== Protein composition of the interfollicular dermal–epidermal junction in human abdominal skin [1-183 of 919] ==

The dermal–epidermal junction is the basement-membrane zone that anchors the basal layer of the epidermis to the papillary dermis. Here, thin strips of this junction away from hair follicles and pore openings were laser-microdissected from formalin-fixed, paraffin-embedded sections of abdominal skin from adult women, then digested and analysed by label-free mass spectrometry. The material serves as the reference for comparison with the junction that lines pore openings.

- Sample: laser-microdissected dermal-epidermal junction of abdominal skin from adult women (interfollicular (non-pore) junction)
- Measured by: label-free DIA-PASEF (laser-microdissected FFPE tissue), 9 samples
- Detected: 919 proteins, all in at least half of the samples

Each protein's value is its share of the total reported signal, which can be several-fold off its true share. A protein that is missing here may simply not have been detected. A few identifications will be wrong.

{"rank": 1, "gene": "KRT1", "accession": "P04264", "protein name": "Keratin, type II cytoskeletal 1", "amount (ppm)": 140000, "detected in": "9/9"}
{"rank": 2, "gene": "KRT10", "accession": "P13645", "protein name": "Keratin, type I cytoskeletal 10", "amount (ppm)": 65000, "detected in": "9/9"}
{"rank": 3, "gene": "KRT5", "accession": "P13647", "protein name": "Keratin, type II cytoskeletal 5", "amount (ppm)": 45000, "detected in": "9/9"}
{"rank": 4, "gene": "H4C1", "accession": "P62805", "protein name": "Histone H4", "amount (ppm)": 39000, "detected in": "9/9"}
{"rank": 5, "gene": "COL6A3", "accession": "P12111", "protein name": "Collagen alpha-3(VI) chain", "amount (ppm)": 34000, "detected in": "9/9"}
{"rank": 6, "gene": "VIM", "accession": "P08670", "protein name": "Vimentin", "amount (ppm)": 31000, "detected in": "9/9"}
{"rank": 7, "gene": "KRT14", "accession": "P02533", "protein name": "Keratin, type I cytoskeletal 14", "amount (ppm)": 27000, "detected in": "9/9"}
{"rank": 8, "gene": "KRT2", "accession": "P35908", "protein name": "Keratin, type II cytoskeletal 2 epidermal", "amount (ppm)": 22000, "detected in": "9/9"}
{"rank": 9, "gene": "COL7A1", "accession": "Q02388", "protein name": "Collagen alpha-1(VII) chain", "amount (ppm)": 18000, "detected in": "9/9"}
{"rank": 10, "gene": "KRT13/KRT10", "accession": "P13646", "protein name": "Keratin, type I cytoskeletal 13", "amount (ppm)": 16000, "detected in": "9/9"}
{"rank": 11, "gene": "POSTN", "accession": "Q15063", "protein name": "Periostin", "amount (ppm)": 14000, "detected in": "9/9"}
{"rank": 12, "gene": "LGALS7", "accession": "P47929", "protein name": "Galectin-7", "amount (ppm)": 12000, "detected in": "9/9"}
{"rank": 13, "gene": "ACTB/ACTG1/ACTA2/…", "accession": "P60709", "protein name": "Actin, cytoplasmic 1", "amount (ppm)": 9000, "detected in": "9/9"}
{"rank": 14, "gene": "DCD", "accession": "P81605", "protein name": "Dermcidin", "amount (ppm)": 8600, "detected in": "9/9"}
{"rank": 15, "gene": "LMNA", "accession": "P02545", "protein name": "Prelamin-A/C", "amount (ppm)": 8300, "detected in": "9/9"}
{"rank": 16, "gene": "ANXA2/ANXA2P2", "accession": "P07355", "protein name": "Annexin A2", "amount (ppm)": 7600, "detected in": "9/9"}
{"rank": 17, "gene": "COL6A1", "accession": "P12109", "protein name": "Collagen alpha-1(VI) chain", "amount (ppm)": 7500, "detected in": "9/9"}
{"rank": 18, "gene": "H2BC12/H2BC11/H2BC17/…", "accession": "O60814", "protein name": "Histone H2B type 1-K", "amount (ppm)": 7300, "detected in": "9/9"}
{"rank": 19, "gene": "PKM", "accession": "P14618", "protein name": "Pyruvate kinase PKM", "amount (ppm)": 6500, "detected in": "9/9"}
{"rank": 20, "gene": "ACTBL2/ACTB/ACTG1/…", "accession": "Q562R1", "protein name": "Beta-actin-like protein 2", "amount (ppm)": 6500, "detected in": "9/9"}
{"rank": 21, "gene": "ANXA5", "accession": "P08758", "protein name": "Annexin A5", "amount (ppm)": 5600, "detected in": "9/9"}
{"rank": 22, "gene": "H1-4/H1-2/H1-3", "accession": "P10412", "protein name": "Histone H1.4", "amount (ppm)": 5400, "detected in": "9/9"}
{"rank": 23, "gene": "YWHAZ", "accession": "P63104", "protein name": "14-3-3 protein zeta/delta", "amount (ppm)": 5000, "detected in": "9/9"}
{"rank": 24, "gene": "COL18A1", "accession": "P39060", "protein name": "Collagen alpha-1(XVIII) chain", "amount (ppm)": 4700, "detected in": "9/9"}
{"rank": 25, "gene": "ATP5F1A", "accession": "P25705", "protein name": "ATP synthase F(1) complex subunit alpha, mitochondrial", "amount (ppm)": 4700, "detected in": "9/9"}
{"rank": 26, "gene": "H2AC4/H2AC25/H2AC6", "accession": "P04908", "protein name": "Histone H2A type 1-B/E", "amount (ppm)": 4100, "detected in": "9/9"}
{"rank": 27, "gene": "SFN", "accession": "P31947", "protein name": "14-3-3 protein sigma", "amount (ppm)": 4000, "detected in": "9/9"}
{"rank": 28, "gene": "UBB/UBC/RPS27A/…", "accession": "P0CG47", "protein name": "Polyubiquitin-B", "amount (ppm)": 3900, "detected in": "9/9"}
{"rank": 29, "gene": "PRELP", "accession": "P51888", "protein name": "Prolargin", "amount (ppm)": 3900, "detected in": "9/9"}
{"rank": 30, "gene": "COL6A2", "accession": "P12110", "protein name": "Collagen alpha-2(VI) chain", "amount (ppm)": 3900, "detected in": "9/9"}
{"rank": 31, "gene": "RPS3", "accession": "P23396", "protein name": "Small ribosomal subunit protein uS3", "amount (ppm)": 3800, "detected in": "9/9"}
{"rank": 32, "gene": "HSPB1", "accession": "P04792", "protein name": "Heat shock protein beta-1", "amount (ppm)": 3800, "detected in": "9/9"}
{"rank": 33, "gene": "PLEC", "accession": "Q15149", "protein name": "Plectin", "amount (ppm)": 3500, "detected in": "9/9"}
{"rank": 34, "gene": "VCP", "accession": "P55072", "protein name": "Transitional endoplasmic reticulum ATPase", "amount (ppm)": 3500, "detected in": "9/9"}
{"rank": 35, "gene": "RPL18", "accession": "Q07020", "protein name": "Large ribosomal subunit protein eL18", "amount (ppm)": 3400, "detected in": "9/9"}
{"rank": 36, "gene": "ATP5F1B", "accession": "P06576", "protein name": "ATP synthase F(1) complex subunit beta, mitochondrial", "amount (ppm)": 3400, "detected in": "9/9"}
{"rank": 37, "gene": "GAPDH", "accession": "P04406", "protein name": "Glyceraldehyde-3-phosphate dehydrogenase", "amount (ppm)": 3400, "detected in": "9/9"}
{"rank": 38, "gene": "RPL15", "accession": "P61313", "protein name": "Large ribosomal subunit protein eL15", "amount (ppm)": 3400, "detected in": "9/9"}
{"rank": 39, "gene": "COL17A1", "accession": "Q9UMD9", "protein name": "Collagen alpha-1(XVII) chain", "amount (ppm)": 3200, "detected in": "9/9"}
{"rank": 40, "gene": "TGFBI", "accession": "Q15582", "protein name": "Transforming growth factor-beta-induced protein ig-h3", "amount (ppm)": 3100, "detected in": "9/9"}
{"rank": 41, "gene": "TUBA1B/TUBA1A/TUBA1C", "accession": "P68363", "protein name": "Tubulin alpha-1B chain", "amount (ppm)": 3100, "detected in": "9/9"}
{"rank": 42, "gene": "ENO1", "accession": "P06733", "protein name": "Alpha-enolase", "amount (ppm)": 3000, "detected in": "9/9"}
{"rank": 43, "gene": "RPL8", "accession": "P62917", "protein name": "Large ribosomal subunit protein uL2", "amount (ppm)": 3000, "detected in": "9/9"}
{"rank": 44, "gene": "ALB", "accession": "P02768", "protein name": "Albumin", "amount (ppm)": 2800, "detected in": "9/9"}
{"rank": 45, "gene": "S100A6", "accession": "P06703", "protein name": "Protein S100-A6", "amount (ppm)": 2700, "detected in": "9/9"}
{"rank": 46, "gene": "OGN", "accession": "P20774", "protein name": "Mimecan", "amount (ppm)": 2700, "detected in": "9/9"}
{"rank": 47, "gene": "COL12A1", "accession": "Q99715", "protein name": "Collagen alpha-1(XII) chain", "amount (ppm)": 2600, "detected in": "9/9"}
{"rank": 48, "gene": "EEF1A1/EEF1A1P5", "accession": "P68104", "protein name": "Elongation factor 1-alpha 1", "amount (ppm)": 2500, "detected in": "9/9"}
{"rank": 49, "gene": "COL6A5", "accession": "A8TX70", "protein name": "Collagen alpha-5(VI) chain", "amount (ppm)": 2500, "detected in": "9/9"}
{"rank": 50, "gene": "KRT6A/KRT6B/KRT6C", "accession": "P02538", "protein name": "Keratin, type II cytoskeletal 6A", "amount (ppm)": 2400, "detected in": "9/9"}
{"rank": 51, "gene": "TNXB", "accession": "P22105", "protein name": "Tenascin-X", "amount (ppm)": 2400, "detected in": "9/9"}
{"rank": 52, "gene": "RPL7", "accession": "P18124", "protein name": "Large ribosomal subunit protein uL30", "amount (ppm)": 2300, "detected in": "9/9"}
{"rank": 53, "gene": "RPL22", "accession": "P35268", "protein name": "Large ribosomal subunit protein eL22", "amount (ppm)": 2300, "detected in": "9/9"}
{"rank": 54, "gene": "COL1A2", "accession": "P08123", "protein name": "Collagen alpha-2(I) chain", "amount (ppm)": 2300, "detected in": "9/9"}
{"rank": 55, "gene": "COL1A1", "accession": "P02452", "protein name": "Collagen alpha-1(I) chain", "amount (ppm)": 2300, "detected in": "9/9"}
{"rank": 56, "gene": "TPM3", "accession": "P06753", "protein name": "Tropomyosin alpha-3 chain", "amount (ppm)": 2300, "detected in": "9/9"}
{"rank": 57, "gene": "RPL14", "accession": "P50914", "protein name": "Large ribosomal subunit protein eL14", "amount (ppm)": 2200, "detected in": "9/9"}
{"rank": 58, "gene": "HSPG2", "accession": "P98160", "protein name": "Basement membrane-specific heparan sulfate proteoglycan core protein", "amount (ppm)": 2200, "detected in": "9/9"}
{"rank": 59, "gene": "TUBB4B/TUBB4A", "accession": "P68371", "protein name": "Tubulin beta-4B chain", "amount (ppm)": 2100, "detected in": "9/9"}
{"rank": 60, "gene": "HSPA1A/HSPA1B", "accession": "P0DMV8", "protein name": "Heat shock 70 kDa protein 1A", "amount (ppm)": 2100, "detected in": "9/9"}
{"rank": 61, "gene": "KRT16", "accession": "P08779", "protein name": "Keratin, type I cytoskeletal 16", "amount (ppm)": 2100, "detected in": "9/9"}
{"rank": 62, "gene": "FBN1", "accession": "P35555", "protein name": "Fibrillin-1", "amount (ppm)": 2100, "detected in": "8/9"}
{"rank": 63, "gene": "RPL23A", "accession": "P62750", "protein name": "Large ribosomal subunit protein uL23", "amount (ppm)": 2100, "detected in": "9/9"}
{"rank": 64, "gene": "RPS28", "accession": "P62857", "protein name": "Small ribosomal subunit protein eS28", "amount (ppm)": 2100, "detected in": "9/9"}
{"rank": 65, "gene": "TKT", "accession": "P29401", "protein name": "Transketolase", "amount (ppm)": 2100, "detected in": "9/9"}
{"rank": 66, "gene": "DSP", "accession": "P15924", "protein name": "Desmoplakin", "amount (ppm)": 2100, "detected in": "9/9"}
{"rank": 67, "gene": "FLNA", "accession": "P21333", "protein name": "Filamin-A", "amount (ppm)": 2000, "detected in": "9/9"}
{"rank": 68, "gene": "TPI1", "accession": "P60174", "protein name": "Triosephosphate isomerase", "amount (ppm)": 2000, "detected in": "9/9"}
{"rank": 69, "gene": "TXN", "accession": "P10599", "protein name": "Thioredoxin", "amount (ppm)": 2000, "detected in": "9/9"}
{"rank": 70, "gene": "LUM", "accession": "P51884", "protein name": "Lumican", "amount (ppm)": 1900, "detected in": "9/9"}
{"rank": 71, "gene": "PKP1", "accession": "Q13835", "protein name": "Plakophilin-1", "amount (ppm)": 1900, "detected in": "9/9"}
{"rank": 72, "gene": "GSN", "accession": "P06396", "protein name": "Gelsolin", "amount (ppm)": 1900, "detected in": "9/9"}
{"rank": 73, "gene": "PRDX1", "accession": "Q06830", "protein name": "Peroxiredoxin-1", "amount (ppm)": 1800, "detected in": "9/9"}
{"rank": 74, "gene": "RACK1", "accession": "P63244", "protein name": "Small ribosomal subunit protein RACK1", "amount (ppm)": 1800, "detected in": "9/9"}
{"rank": 75, "gene": "ALDOA", "accession": "P04075", "protein name": "Fructose-bisphosphate aldolase A", "amount (ppm)": 1800, "detected in": "9/9"}
{"rank": 76, "gene": "RPS9", "accession": "P46781", "protein name": "Small ribosomal subunit protein uS4", "amount (ppm)": 1800, "detected in": "9/9"}
{"rank": 77, "gene": "NDRG1", "accession": "Q92597", "protein name": "Protein NDRG1", "amount (ppm)": 1700, "detected in": "9/9"}
{"rank": 78, "gene": "LDHA", "accession": "P00338", "protein name": "L-lactate dehydrogenase A chain", "amount (ppm)": 1700, "detected in": "9/9"}
{"rank": 79, "gene": "RPL4", "accession": "P36578", "protein name": "Large ribosomal subunit protein uL4", "amount (ppm)": 1700, "detected in": "9/9"}
{"rank": 80, "gene": "LASP1", "accession": "Q14847", "protein name": "LIM and SH3 domain protein 1", "amount (ppm)": 1700, "detected in": "9/9"}
{"rank": 81, "gene": "PA2G4", "accession": "Q9UQ80", "protein name": "Proliferation-associated protein 2G4", "amount (ppm)": 1600, "detected in": "9/9"}
{"rank": 82, "gene": "FLG2", "accession": "Q5D862", "protein name": "Filaggrin-2", "amount (ppm)": 1600, "detected in": "8/9"}
{"rank": 83, "gene": "PGK1", "accession": "P00558", "protein name": "Phosphoglycerate kinase 1", "amount (ppm)": 1600, "detected in": "9/9"}
{"rank": 84, "gene": "RPSA", "accession": "P08865", "protein name": "Small ribosomal subunit protein uS2", "amount (ppm)": 1600, "detected in": "9/9"}
{"rank": 85, "gene": "ANXA1", "accession": "P04083", "protein name": "Annexin A1", "amount (ppm)": 1500, "detected in": "9/9"}
{"rank": 86, "gene": "ITGA6", "accession": "P23229", "protein name": "Integrin alpha-6", "amount (ppm)": 1500, "detected in": "9/9"}
{"rank": 87, "gene": "AEBP1", "accession": "Q8IUX7", "protein name": "Adipocyte enhancer-binding protein 1", "amount (ppm)": 1500, "detected in": "9/9"}
{"rank": 88, "gene": "PHB2", "accession": "Q99623", "protein name": "Prohibitin-2", "amount (ppm)": 1500, "detected in": "9/9"}
{"rank": 89, "gene": "MYL12B/MYL12A", "accession": "O14950", "protein name": "Myosin regulatory light chain 12B", "amount (ppm)": 1500, "detected in": "9/9"}
{"rank": 90, "gene": "LAMC2", "accession": "Q13753", "protein name": "Laminin subunit gamma-2", "amount (ppm)": 1500, "detected in": "9/9"}
{"rank": 91, "gene": "CYB5R1", "accession": "Q9UHQ9", "protein name": "NADH-cytochrome b5 reductase 1", "amount (ppm)": 1500, "detected in": "9/9"}
{"rank": 92, "gene": "RPL31", "accession": "P62899", "protein name": "Large ribosomal subunit protein eL31", "amount (ppm)": 1500, "detected in": "9/9"}
{"rank": 93, "gene": "RPL13A/RPL13AP3", "accession": "P40429", "protein name": "Large ribosomal subunit protein uL13", "amount (ppm)": 1400, "detected in": "9/9"}
{"rank": 94, "gene": "EPX", "accession": "P11678", "protein name": "Eosinophil peroxidase", "amount (ppm)": 1400, "detected in": "9/9"}
{"rank": 95, "gene": "H1-5", "accession": "P16401", "protein name": "Histone H1.5", "amount (ppm)": 1400, "detected in": "8/9"}
{"rank": 96, "gene": "YWHAE", "accession": "P62258", "protein name": "14-3-3 protein epsilon", "amount (ppm)": 1400, "detected in": "9/9"}
{"rank": 97, "gene": "DSG1", "accession": "Q02413", "protein name": "Desmoglein-1", "amount (ppm)": 1400, "detected in": "9/9"}
{"rank": 98, "gene": "HSP90AB1", "accession": "P08238", "protein name": "Heat shock protein HSP 90-beta", "amount (ppm)": 1400, "detected in": "9/9"}
{"rank": 99, "gene": "LAMB3", "accession": "Q13751", "protein name": "Laminin subunit beta-3", "amount (ppm)": 1400, "detected in": "9/9"}
{"rank": 100, "gene": "RPL13", "accession": "P26373", "protein name": "Large ribosomal subunit protein eL13", "amount (ppm)": 1400, "detected in": "9/9"}
{"rank": 101, "gene": "ANXA4", "accession": "P09525", "protein name": "Annexin A4", "amount (ppm)": 1400, "detected in": "9/9"}
{"rank": 102, "gene": "DCN", "accession": "P07585", "protein name": "Decorin", "amount (ppm)": 1300, "detected in": "9/9"}
{"rank": 103, "gene": "F13A1", "accession": "P00488", "protein name": "Coagulation factor XIII A chain", "amount (ppm)": 1300, "detected in": "9/9"}
{"rank": 104, "gene": "CAPN1", "accession": "P07384", "protein name": "Calpain-1 catalytic subunit", "amount (ppm)": 1300, "detected in": "9/9"}
{"rank": 105, "gene": "LAMC1", "accession": "P11047", "protein name": "Laminin subunit gamma-1", "amount (ppm)": 1300, "detected in": "9/9"}
{"rank": 106, "gene": "PPIA", "accession": "P62937", "protein name": "Peptidyl-prolyl cis-trans isomerase A", "amount (ppm)": 1200, "detected in": "9/9"}
{"rank": 107, "gene": "KRT6B/KRT6C", "accession": "P04259", "protein name": "Keratin, type II cytoskeletal 6B", "amount (ppm)": 1200, "detected in": "9/9"}
{"rank": 108, "gene": "TNC", "accession": "P24821", "protein name": "Tenascin", "amount (ppm)": 1200, "detected in": "9/9"}
{"rank": 109, "gene": "KPNB1", "accession": "Q14974", "protein name": "Importin subunit beta-1", "amount (ppm)": 1200, "detected in": "9/9"}
{"rank": 110, "gene": "RPL19", "accession": "P84098", "protein name": "Large ribosomal subunit protein eL19", "amount (ppm)": 1200, "detected in": "9/9"}
{"rank": 111, "gene": "EEF2", "accession": "P13639", "protein name": "Elongation factor 2", "amount (ppm)": 1200, "detected in": "9/9"}
{"rank": 112, "gene": "MSN", "accession": "P26038", "protein name": "Moesin", "amount (ppm)": 1200, "detected in": "9/9"}
{"rank": 113, "gene": "RPS8", "accession": "P62241", "protein name": "Small ribosomal subunit protein eS8", "amount (ppm)": 1200, "detected in": "9/9"}
{"rank": 114, "gene": "JUP", "accession": "P14923", "protein name": "Junction plakoglobin", "amount (ppm)": 1200, "detected in": "9/9"}
{"rank": 115, "gene": "CASP14", "accession": "P31944", "protein name": "Caspase-14", "amount (ppm)": 1100, "detected in": "9/9"}
{"rank": 116, "gene": "RPL34", "accession": "P49207", "protein name": "Large ribosomal subunit protein eL34", "amount (ppm)": 1100, "detected in": "9/9"}
{"rank": 117, "gene": "RPS6", "accession": "P62753", "protein name": "Small ribosomal subunit protein eS6", "amount (ppm)": 1100, "detected in": "9/9"}
{"rank": 118, "gene": "SHMT2", "accession": "P34897", "protein name": "Serine hydroxymethyltransferase, mitochondrial", "amount (ppm)": 1100, "detected in": "9/9"}
{"rank": 119, "gene": "LAMA3", "accession": "Q16787", "protein name": "Laminin subunit alpha-3", "amount (ppm)": 1100, "detected in": "9/9"}
{"rank": 120, "gene": "YWHAB", "accession": "P31946", "protein name": "14-3-3 protein beta/alpha", "amount (ppm)": 1100, "detected in": "9/9"}
{"rank": 121, "gene": "KRT17", "accession": "Q04695", "protein name": "Keratin, type I cytoskeletal 17", "amount (ppm)": 1100, "detected in": "9/9"}
{"rank": 122, "gene": "DSG3", "accession": "P32926", "protein name": "Desmoglein-3", "amount (ppm)": 1100, "detected in": "9/9"}
{"rank": 123, "gene": "KRT77", "accession": "Q7Z794", "protein name": "Keratin, type II cytoskeletal 1b", "amount (ppm)": 1100, "detected in": "9/9"}
{"rank": 124, "gene": "GGCT", "accession": "O75223", "protein name": "Gamma-glutamylcyclotransferase", "amount (ppm)": 1000, "detected in": "8/9"}
{"rank": 125, "gene": "PHB1", "accession": "P35232", "protein name": "Prohibitin 1", "amount (ppm)": 1000, "detected in": "9/9"}
{"rank": 126, "gene": "RPL27A", "accession": "P46776", "protein name": "Large ribosomal subunit protein uL15", "amount (ppm)": 1000, "detected in": "9/9"}
{"rank": 127, "gene": "RPS2", "accession": "P15880", "protein name": "Small ribosomal subunit protein uS5", "amount (ppm)": 1000, "detected in": "9/9"}
{"rank": 128, "gene": "RPS4X/RPS4Y2", "accession": "P62701", "protein name": "Small ribosomal subunit protein eS4, X isoform", "amount (ppm)": 1000, "detected in": "9/9"}
{"rank": 129, "gene": "DST", "accession": "Q03001", "protein name": "Dystonin", "amount (ppm)": 1000, "detected in": "9/9"}
{"rank": 130, "gene": "CBR1", "accession": "P16152", "protein name": "Carbonyl reductase [NADPH] 1", "amount (ppm)": 1000, "detected in": "9/9"}
{"rank": 131, "gene": "APCS", "accession": "P02743", "protein name": "Serum amyloid P-component", "amount (ppm)": 1000, "detected in": "9/9"}
{"rank": 132, "gene": "HSPA5", "accession": "P11021", "protein name": "Endoplasmic reticulum chaperone BiP", "amount (ppm)": 990, "detected in": "9/9"}
{"rank": 133, "gene": "EEF1D", "accession": "P29692", "protein name": "Elongation factor 1-delta", "amount (ppm)": 990, "detected in": "9/9"}
{"rank": 134, "gene": "PSMB2", "accession": "P49721", "protein name": "Proteasome subunit beta type-2", "amount (ppm)": 980, "detected in": "9/9"}
{"rank": 135, "gene": "ALDH3A1", "accession": "P30838", "protein name": "Aldehyde dehydrogenase, dimeric NADP-preferring", "amount (ppm)": 980, "detected in": "8/9"}
{"rank": 136, "gene": "ARHGDIA", "accession": "P52565", "protein name": "Rho GDP-dissociation inhibitor 1", "amount (ppm)": 950, "detected in": "9/9"}
{"rank": 137, "gene": "EZR", "accession": "P15311", "protein name": "Ezrin", "amount (ppm)": 940, "detected in": "9/9"}
{"rank": 138, "gene": "HSPA6/HSPA1A/HSPA1B", "accession": "P17066", "protein name": "Heat shock 70 kDa protein 6", "amount (ppm)": 920, "detected in": "9/9"}
{"rank": 139, "gene": "VPS35", "accession": "Q96QK1", "protein name": "Vacuolar protein sorting-associated protein 35", "amount (ppm)": 920, "detected in": "9/9"}
{"rank": 140, "gene": "RPS18", "accession": "P62269", "protein name": "Small ribosomal subunit protein uS13", "amount (ppm)": 920, "detected in": "9/9"}
{"rank": 141, "gene": "ARPC4", "accession": "P59998", "protein name": "Actin-related protein 2/3 complex subunit 4", "amount (ppm)": 910, "detected in": "9/9"}
{"rank": 142, "gene": "RPS11", "accession": "P62280", "protein name": "Small ribosomal subunit protein uS17", "amount (ppm)": 910, "detected in": "9/9"}
{"rank": 143, "gene": "RPL6", "accession": "Q02878", "protein name": "Large ribosomal subunit protein eL6", "amount (ppm)": 890, "detected in": "9/9"}
{"rank": 144, "gene": "CKAP4", "accession": "Q07065", "protein name": "Cytoskeleton-associated protein 4", "amount (ppm)": 890, "detected in": "9/9"}
{"rank": 145, "gene": "NPTN", "accession": "Q9Y639", "protein name": "Neuroplastin", "amount (ppm)": 890, "detected in": "9/9"}
{"rank": 146, "gene": "HNRNPK", "accession": "P61978", "protein name": "Heterogeneous nuclear ribonucleoprotein K", "amount (ppm)": 880, "detected in": "9/9"}
{"rank": 147, "gene": "LYZ", "accession": "P61626", "protein name": "Lysozyme C", "amount (ppm)": 880, "detected in": "9/9"}
{"rank": 148, "gene": "CSTA", "accession": "P01040", "protein name": "Cystatin-A", "amount (ppm)": 870, "detected in": "9/9"}
{"rank": 149, "gene": "FN1", "accession": "P02751", "protein name": "Fibronectin", "amount (ppm)": 870, "detected in": "9/9"}
{"rank": 150, "gene": "RPS5", "accession": "P46782", "protein name": "Small ribosomal subunit protein uS7", "amount (ppm)": 870, "detected in": "9/9"}
{"rank": 151, "gene": "STOM", "accession": "P27105", "protein name": "Stomatin", "amount (ppm)": 870, "detected in": "9/9"}
{"rank": 152, "gene": "TRAP1", "accession": "Q12931", "protein name": "Heat shock protein 75 kDa, mitochondrial", "amount (ppm)": 860, "detected in": "6/9"}
{"rank": 153, "gene": "SERPINB12", "accession": "Q96P63", "protein name": "Serpin B12", "amount (ppm)": 860, "detected in": "7/9"}
{"rank": 154, "gene": "NID1", "accession": "P14543", "protein name": "Nidogen-1", "amount (ppm)": 860, "detected in": "9/9"}
{"rank": 155, "gene": "MYH9", "accession": "P35579", "protein name": "Myosin-9", "amount (ppm)": 860, "detected in": "9/9"}
{"rank": 156, "gene": "PFN1", "accession": "P07737", "protein name": "Profilin-1", "amount (ppm)": 850, "detected in": "9/9"}
{"rank": 157, "gene": "EEF1G", "accession": "P26641", "protein name": "Elongation factor 1-gamma", "amount (ppm)": 850, "detected in": "9/9"}
{"rank": 158, "gene": "SLC2A1", "accession": "P11166", "protein name": "Solute carrier family 2, facilitated glucose transporter member 1", "amount (ppm)": 840, "detected in": "9/9"}
{"rank": 159, "gene": "KRT78", "accession": "Q8N1N4", "protein name": "Keratin, type II cytoskeletal 78", "amount (ppm)": 840, "detected in": "9/9"}
{"rank": 160, "gene": "FSCN1", "accession": "Q16658", "protein name": "Fascin", "amount (ppm)": 830, "detected in": "9/9"}
{"rank": 161, "gene": "GOT2", "accession": "P00505", "protein name": "Aspartate aminotransferase, mitochondrial", "amount (ppm)": 820, "detected in": "9/9"}
{"rank": 162, "gene": "COL21A1", "accession": "Q96P44", "protein name": "Collagen alpha-1(XXI) chain", "amount (ppm)": 800, "detected in": "8/9"}
{"rank": 163, "gene": "LGALS1", "accession": "P09382", "protein name": "Galectin-1", "amount (ppm)": 780, "detected in": "8/9"}
{"rank": 164, "gene": "DSC1", "accession": "Q08554", "protein name": "Desmocollin-1", "amount (ppm)": 770, "detected in": "8/9"}
{"rank": 165, "gene": "COX5A", "accession": "P20674", "protein name": "Cytochrome c oxidase subunit 5A, mitochondrial", "amount (ppm)": 770, "detected in": "9/9"}
{"rank": 166, "gene": "S100A8", "accession": "P05109", "protein name": "Protein S100-A8", "amount (ppm)": 770, "detected in": "9/9"}
{"rank": 167, "gene": "TUBB/TUBB4B/TUBB4A", "accession": "P07437", "protein name": "Tubulin beta chain", "amount (ppm)": 770, "detected in": "9/9"}
{"rank": 168, "gene": "PSMA5", "accession": "P28066", "protein name": "Proteasome subunit alpha type-5", "amount (ppm)": 770, "detected in": "9/9"}
{"rank": 169, "gene": "LAMB2", "accession": "P55268", "protein name": "Laminin subunit beta-2", "amount (ppm)": 770, "detected in": "9/9"}
{"rank": 170, "gene": "ANPEP", "accession": "P15144", "protein name": "Aminopeptidase N", "amount (ppm)": 760, "detected in": "9/9"}
{"rank": 171, "gene": "YWHAG", "accession": "P61981", "protein name": "14-3-3 protein gamma", "amount (ppm)": 760, "detected in": "9/9"}
{"rank": 172, "gene": "ITGB4", "accession": "P16144", "protein name": "Integrin beta-4", "amount (ppm)": 760, "detected in": "9/9"}
{"rank": 173, "gene": "PRDX6", "accession": "P30041", "protein name": "Peroxiredoxin-6", "amount (ppm)": 750, "detected in": "9/9"}
{"rank": 174, "gene": "HSP90AA1", "accession": "P07900", "protein name": "Heat shock protein HSP 90-alpha", "amount (ppm)": 750, "detected in": "9/9"}
{"rank": 175, "gene": "HBB", "accession": "P68871", "protein name": "Hemoglobin subunit beta", "amount (ppm)": 750, "detected in": "9/9"}
{"rank": 176, "gene": "RPL7A", "accession": "P62424", "protein name": "Large ribosomal subunit protein eL8", "amount (ppm)": 750, "detected in": "9/9"}
{"rank": 177, "gene": "RPS19", "accession": "P39019", "protein name": "Small ribosomal subunit protein eS19", "amount (ppm)": 750, "detected in": "9/9"}
{"rank": 178, "gene": "ANXA3", "accession": "P12429", "protein name": "Annexin A3", "amount (ppm)": 740, "detected in": "9/9"}
{"rank": 179, "gene": "EIF6", "accession": "P56537", "protein name": "Eukaryotic translation initiation factor 6", "amount (ppm)": 740, "detected in": "9/9"}
{"rank": 180, "gene": "HADHB", "accession": "P55084", "protein name": "Trifunctional enzyme subunit beta, mitochondrial", "amount (ppm)": 730, "detected in": "9/9"}
{"rank": 181, "gene": "SOD3", "accession": "P08294", "protein name": "Extracellular superoxide dismutase [Cu-Zn]", "amount (ppm)": 730, "detected in": "9/9"}
{"rank": 182, "gene": "GSTM3", "accession": "P21266", "protein name": "Glutathione S-transferase Mu 3", "amount (ppm)": 730, "detected in": "9/9"}
{"rank": 183, "gene": "RPL12", "accession": "P30050", "protein name": "Large ribosomal subunit protein uL11", "amount (ppm)": 730, "detected in": "9/9"}

Epidermal keratins (KRT1, KRT10, KRT5, KRT14) lead the list, alongside collagen VI chains and the junction-specific collagens VII and XVII, which form anchoring fibrils and hemidesmosomes. Both sides of the junction are therefore represented, and the dissected strip inevitably carries some basal and suprabasal epidermis and papillary dermis. Dermcidin, a sweat-gland product, and albumin from tissue fluid are also detected.